Srcin1 SRC kinase signaling inhibitor 1 in Mus musculus

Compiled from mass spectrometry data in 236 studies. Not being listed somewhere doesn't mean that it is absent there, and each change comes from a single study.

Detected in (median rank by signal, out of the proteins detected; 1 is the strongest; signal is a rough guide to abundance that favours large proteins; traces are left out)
prefrontal cortex; no. 220 of 5600 (4 studies, 65 to 230)
Purkinje cells; no. 230 of 2600 (1 study)
thalamus; no. 340 of 5200 (2 studies, 120 to 550)
ventral tegmental area; no. 300 of 3200 (1 study)
medial prefrontal cortex; no. 260 of 2400 (1 study)
mixed forebrain culture; no. 310 of 3300 (1 study)
cerebral cortex; no. 370 of 4400 (16 studies, middle half 280 to 470)
hippocampus; no. 380 of 4100 (45 studies, middle half 240 to 670)
frontal cortex; no. 440 of 5400 (2 studies, 280 to 600)
motor cortex; no. 280 of 2100 (1 study)
brain; no. 430 of 5000 (44 studies, middle half 240 to 850)
cortex; no. 320 of 2500 (5 studies, 190 to 2700)
forebrain; no. 440 of 4700 (2 studies, 330 to 550)
striatum; no. 450 of 4700 (11 studies, middle half 310 to 790)
cultured hippocampal neurons; no. 480 of 4400 (1 study)
primary neurons; no. 770 of 9200 (1 study)
hippocampal slice culture; no. 400 of 1800 (1 study)
cortical neurons (Mus musculus with West Nile virus); no. 680 of 4800 (1 study)
dentate gyrus; no. 650 of 3800 (2 studies, 610 to 690)
corpus callosum; no. 790 of 5100 (2 studies, 430 to 1100)
olfactory bulb; no. 810 of 4800 (2 studies, 750 to 880)
hippocampal neurons; no. 1000 of 7300 (2 studies, 620 to 1400)
brainstem; no. 900 of 5000 (2 studies, 830 to 980)
astrocytes; no. 1000 of 6200 (1 study)
cerebellum; no. 860 of 3500 (12 studies, middle half 650 to 970)
hypothalamus; no. 940 of 3900 (9 studies, middle half 790 to 1100)
quadriceps muscle; no. 850 of 3100 (1 study)
nucleus accumbens; no. 650 of 1700 (4 studies, 410 to 2200)
cerebrospinal fluid; no. 870 of 2800 (1 study)
caudate putamen; no. 640 of 1500 (1 study)
cortical neurons; no. 1200 of 4900 (9 studies, middle half 730 to 1600)
medial forebrain bundle; no. 790 of 1500 (1 study)
cortico-hippocampal neurons; no. 1300 of 3800 (1 study)
midbrain; no. 1600 of 5100 (1 study)
ventral mesencephalon; no. 890 of 1500 (1 study)
spinal cord; no. 1300 of 3300 (4 studies, 850 to 2100)
dentate gyrus granule cell layer; no. 1500 of 3700 (1 study)
hippocampal CA pyramidal cell layer; no. 1500 of 3800 (1 study)
neural retina; no. 2000 of 6200 (2 studies, 1600 to 2500)
retina; no. 1900 of 4800 (7 studies, 880 to 3700)
embryo head; no. 2500 of 7400 (1 study)
glomerulus; no. 2900 of 7200 (2 studies, 2300 to 3500)
circle of Willis; no. 2200 of 4000 (1 study)
hippocampal graft (Homo sapiens with Mus musculus); no. 3000 of 7600 (1 study)
cortical GFP-negative cells; no. 2400 of 4700 (1 study)
neocortex; no. 2700 of 5100 (1 study)
embryonic cerebral cortex; no. 3000 of 6200 (2 studies, 2700 to 3400)
forebrain excitatory neurons; no. 2800 of 4700 (1 study)
inhibitory forebrain neurons; no. 2600 of 3800 (1 study)
microglia; no. 3300 of 6000 (4 studies, 2600 to 3800)
epididymal white adipose tissue; no. 3000 of 4800 (1 study)
dorsal root ganglion; no. 4200 of 8800 (2 studies, 4000 to 4300)
kidney; no. 3900 of 7000 (6 studies, 1000 to 5000)
kidney tubules; no. 3800 of 5600 (1 study)
brain endothelial cells; no. 4800 of 7200 (1 study)
testis; no. 5400 of 8400 (1 study)

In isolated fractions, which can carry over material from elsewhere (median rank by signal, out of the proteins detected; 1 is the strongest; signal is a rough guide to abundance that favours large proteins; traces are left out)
hippocampus, autophagic vesicles; no. 37 of 1800 (1 study)
forebrain, integral membranes; no. 43 of 1900 (1 study)
brain, synaptoneurosomes; no. 74 of 4300 (1 study)
cerebral cortex, synaptoneurosomes; no. 100 of 5500 (2 studies, 49 to 150)
hippocampus, synaptic membranes; no. 80 of 2900 (1 study)
cerebral cortex, synaptic fraction; no. 62 of 1700 (1 study)
brain, membranes; no. 100 of 3900 (3 studies, 59 to 530)
prefrontal cortex, synaptic membranes; no. 89 of 3100 (1 study)
hippocampus, FACS-sorted mossy fiber synaptosomes; no. 96 of 2400 (1 study)
brain, synaptic vesicles; no. 130 of 3100 (1 study)
cerebral cortex, synaptosomes; no. 230 of 6400 (2 studies, 73 to 380)
cerebral cortex, synaptic membranes; no. 120 of 1100 (1 study)
striatum, synaptic membranes; no. 200 of 2700 (2 studies, 180 to 210)
spinal cord, insoluble fraction; no. 240 of 3800 (1 study)
synaptosomes; no. 210 of 2300 (2 studies, 180 to 250)
brain, myelin; no. 170 of 1300 (2 studies, 160 to 190)
cerebellum, synaptic membranes; no. 270 of 3000 (1 study)
brain, synaptosomes; no. 220 of 1800 (1 study)
hippocampus, synaptosomes; no. 350 of 3900 (6 studies, 60 to 520)
hippocampus, P2 membrane fraction; no. 300 of 2900 (1 study)
brain, mitochondria; no. 360 of 2700 (2 studies, 350 to 380)
striatum synaptosomes, synaptosomes; no. 360 of 2500 (1 study)
brain and spinal cord, myelin; no. 570 of 4400 (1 study)
cerebral cortex, cytosol; no. 870 of 8200 (1 study)
striatum, synaptosomes; no. 950 of 7800 (1 study)
brain, extracellular vesicles; no. 690 of 2900 (2 studies, 550 to 840)
hippocampus, cytosol; no. 1100 of 7800 (1 study)
inferior colliculus, synaptosome-enriched P2 fraction; no. 1000 of 4700 (1 study)

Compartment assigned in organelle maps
plasma membrane (UniProt gives cytoplasm and cytoskeleton); cortical neurons

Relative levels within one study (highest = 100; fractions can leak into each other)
brain 100, kidney 13, liver 9
late 2-cell embryo 100, morula 76
brain 100, liver 21, kidney 20
brain 100, kidney 8, lung 5, stomach 5, down to large intestine 5
dorsal spinal cord 100, dorsal root ganglion 28, paw skin 20, sciatic nerve 8

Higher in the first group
Fa2h knockout vs wild type, at 13 months of age — myelin purified from brains of mice — 1.4× (n=3)
4 weeks vs 1 week of age — brain of C57BL/6J mice — 1.9× (n=9)
4 weeks vs 1 week of age — kidney of C57BL/6J mice — 1.7× (n=10)
E15.5 vs E14 — neocortex lysate of CD-1 mice — 2.6× (n=3)

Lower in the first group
glutamate (240 min) vs untreated — cultured primary cortical neurons from mouse embryos (DIV7) — 1.5× (n=3)
Mfn2 knockout vs control, at 8 weeks — YFP-high sorted Purkinje neurons of mice — 1.6× (n=3)
glutamatergic neuron-specific Fbxo7 knockout vs wild type — synaptic membrane fraction from striatum of mice — 1.6× (n=3)
Mov10l1 conditional knockout vs littermate control — testes of adult mice — quantified only in Control (n=5)

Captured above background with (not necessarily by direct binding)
anti-gephyrin antibody 3B11 pull-down vs control IgG pull-down — pull-downs with anti-gephyrin or control binders from cortex and hippocampus lysates of adult C57BL/6J mice vs pull-downs with control IgG from cortex and hippocampus lysates of adult C57BL/6J mice — 4.1× (n=3, technical repeats)
anti-gephyrin DARPin-hFc 27F3 pull-down vs control DARPin E3_5-hFc pull-down — pull-downs with anti-gephyrin or control binders from cortex and hippocampus lysates of adult C57BL/6J mice — 3.6× (n=3, technical repeats)
anti-gephyrin DARPin-hFc 27G2 pull-down vs control DARPin E3_5-hFc pull-down — pull-downs with anti-gephyrin or control binders from cortex and hippocampus lysates of adult C57BL/6J mice — 9.6× (n=3, technical repeats)
anti-MYT1L pull-down vs IgG control, in wild-type mice — immunoprecipitates from brain hemispheres of newborn (P0) mice — 4.8× (n=3)
anti-MYT1L pull-down vs IgG control, in heterozygous Myt1l mutant mice — immunoprecipitates from brain hemispheres of newborn (P0) mice — 14× (n=3)
anti-MYT1L pull-down vs IgG control, in homozygous Myt1l mutant mice — immunoprecipitates from brain hemispheres of newborn (P0) mice — 20× (n=3)
Arl13b-TurboID vs wild type without TurboID — streptavidin pull-downs of biotinylated proteins from brain of adult mice — 9.1× (n=3)
TH-Cre;Rosa26-TurboID biotinylated-protein pull-down vs wild-type without TurboID — streptavidin pull-downs from brainstem of adult mice — 8.1× (n=3)
PSD95 turboID vs no turboID — streptavidin pull-downs of biotinylated proteins from mouse cortical neurons — 3.4× (n=2)
anti-14-3-3θ pull-down vs rabbit IgG pull-down in Cre control mice — anti-14-3-3θ pull-downs from cortex of 3-month-old mice vs rabbit IgG control pull-downs from cortex of 3-month-old mice — 93× (n=12)
Myc-BirA*-TRIM9 deltaRING pull-down vs Myc-BirA* alone — streptavidin pull-downs of biotinylated proteins from cultured mouse embryonic cortical neurons — 2.4× (n=2)
Myc-BirA*-TRIM67 deltaRING pull-down vs Myc-BirA* alone — streptavidin pull-downs of biotinylated proteins from cultured mouse embryonic cortical neurons — 3.7× (n=2)
alpha-adducin pull-down vs control IgG — co-immunoprecipitates from cultured mouse hippocampal neurons (DIV 20) — quantified only in adducin bait (n=2)
TRF2 ChIP vs IgG ChIP — ChIP pull-downs of crosslinked chromatin from mouse R1E embryonic stem cells — 7.9× (n=4)
BIN1 isoform 1-TurboID vs cytosolic TurboID proximity labeling — streptavidin pull-downs of TurboID-biotinylated proteins from hippocampus-cortex of adult C57BL/6J mice expressing TurboID in neurons after 5 days of biotin in drinking water — 2× (n=9)
anti-DDX41 pull-down from wild-type vs IgG control pull-down — anti-DDX41 or IgG immunoprecipitates from mouse retina — 2.5× (n=4)
PSD-targeted TurboID vs no TurboID — streptavidin pull-downs from somatosensory cortex of Tlx3-Cre mice (layer 5 IT neurons) — 12× (n=2)
PSD-targeted TurboID vs no TurboID — streptavidin pull-downs from somatosensory cortex of Sim1-Cre mice (layer 5 PT neurons) — 8.4× (n=2)

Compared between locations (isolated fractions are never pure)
brain capillary fraction vs whole brain lysate — Mus musculus — 2.1× lower (n=4)
isolated brain endothelial cells vs full brain tissue — Mus musculus — 38× lower (n=4)
cerebellum vs hippocampus, males — Mus musculus synaptic membranes — 2.1× lower (n=4)
cerebellum vs frontal cortex — Mus musculus — 1.8× lower (n=8)
GFP-positive interneurons vs GFP-negative cells, both sham — Mus musculus — 1.8× higher (n=6)
dorsal spinal cord vs dorsal root ganglia — Mus musculus — 3.5× higher (n=6)
kidney vs brain — Mus musculus — 8× lower (n=2)
kidney vs brain — Mus musculus — 5.2× lower (n=2)
liver vs brain — Mus musculus — 11× lower (n=2)
liver vs brain — Mus musculus — 4.9× lower (n=2)

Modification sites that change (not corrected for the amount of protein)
S1110 phosphorylation (Q9QWI6): high KCl (56 mM, 5 min) vs low KCl (5.6 mM, 5 min) — cultured hippocampal neurons from mouse embryos (DIV21) — 2× higher (n=4)
S1127 phosphorylation (Q9QWI6): high KCl (56 mM, 5 min) vs low KCl (5.6 mM, 5 min) — cultured hippocampal neurons from mouse embryos (DIV21) — 1.7× higher (n=4)
S1185 phosphorylation (Q9QWI6): pilocarpine-induced status epilepticus vs mock treatment, both 4 h after, diazepam given to both — hippocampus of adult male C57BL/6N mice — 1.3× lower (n=4)
S1185 phosphorylation (Q9QWI6): pilocarpine-induced status epilepticus vs mock treatment, both 24 h after, diazepam given to both — hippocampus of adult male C57BL/6N mice — 1.3× lower (n=4)
S1240 phosphorylation (Q9QWI6): high KCl (56 mM, 5 min) vs low KCl (5.6 mM, 5 min) — cultured hippocampal neurons from mouse embryos (DIV21) — 1.5× higher (n=4)
S233 phosphorylation (Q9QWI6): P301S (PS19) tauopathy model vs wild type — brain (anterior left hemisphere) of mice — 2.1× higher (n=4)
S353 phosphorylation (Q9QWI6): high KCl (56 mM, 5 min) vs low KCl (5.6 mM, 5 min) — cultured hippocampal neurons from mouse embryos (DIV21) — 1.4× lower (n=4)
S353 phosphorylation (Q9QWI6): pilocarpine-induced status epilepticus vs mock treatment, both 4 h after, diazepam given to both — hippocampus of adult male C57BL/6N mice — 1.3× higher (n=4)
S399 phosphorylation (Q9QWI6): TrkC D240A;D242A knock-in vs wild type — cortex of 4-6 week-old mice — 1.7× lower (n=4)
S430 phosphorylation (Q9QWI6): high KCl (56 mM, 5 min) vs low KCl (5.6 mM, 5 min) — cultured hippocampal neurons from mouse embryos (DIV21) — 1.7× lower (n=4)
S562 phosphorylation (Q9QWI6): TrkC D240A;D242A knock-in vs wild type — cortex of 4-6 week-old mice — 1.5× lower (n=4)
S581 phosphorylation (Q9QWI6): high KCl (56 mM, 5 min) vs low KCl (5.6 mM, 5 min) — cultured hippocampal neurons from mouse embryos (DIV21) — 1.6× higher (n=4)
S617 phosphorylation (Q9QWI6): TrkC D240A;D242A knock-in vs wild type — cortex of 4-6 week-old mice — 1.6× higher (n=4)
S79 phosphorylation (Q9QWI6): P301S (PS19) tauopathy model vs wild type — brain (anterior left hemisphere) of mice — 2.4× higher (n=4)
S98 phosphorylation (Q9QWI6): TrkC D240A;D242A knock-in vs wild type — hippocampus of 4-week-old mice — 1.5× higher (n=4)
T92 phosphorylation (Q9QWI6): TrkC D240A;D242A knock-in vs wild type — cortex of 4-6 week-old mice — 1.3× higher (n=4)
T92+S98 phosphorylation (Q9QWI6): TrkC D240A;D242A knock-in vs wild type — cortex of 4-6 week-old mice — 1.3× higher (n=4)